PDL2, Pterin-4-alpha-carbinolamine dehydratase 2, mitochondrial, Arabidopsis thaliana

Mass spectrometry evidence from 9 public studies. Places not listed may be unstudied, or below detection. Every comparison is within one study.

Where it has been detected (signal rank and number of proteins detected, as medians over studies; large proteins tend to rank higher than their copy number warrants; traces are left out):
- seedling — #2700 of 5600 (4 studies, 2500 to 4000)
- root — #4200 of 6400 (2 studies, 3200 to 5100)

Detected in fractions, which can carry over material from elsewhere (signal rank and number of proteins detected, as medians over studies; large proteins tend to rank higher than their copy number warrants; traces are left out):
- seed, monosomes — #1200 of 5900 (1 study)

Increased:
- Cvi-0 vs Col-0, imbibed seeds, monosomal fraction — seeds of Arabidopsis thaliana accession Cvi-0 vs seeds of Arabidopsis thaliana accession Col-0 — 3.2-fold (n=3)
- Cvi-0 vs Col-0, imbibed seeds, polysomal fraction — seeds of Arabidopsis thaliana accession Cvi-0 vs seeds of Arabidopsis thaliana accession Col-0 — 6.8-fold (n=3)

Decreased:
- 96 h white light vs 0 h (etiolated) — whole seedlings of Arabidopsis thaliana Col-0 grown 3 days in the dark — 1.6-fold (n=3)
- nitrogen starvation vs control with nitrogen, in atg5 knockout — Arabidopsis thaliana plants — 2.3-fold (n=4)

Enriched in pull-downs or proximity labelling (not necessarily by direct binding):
- mRACE pull-down of MTF-labelled mitochondria vs wild-type negative control, root cultures — mRACE affinity purifications from Arabidopsis thaliana root cultures — 2.7-fold (n=3)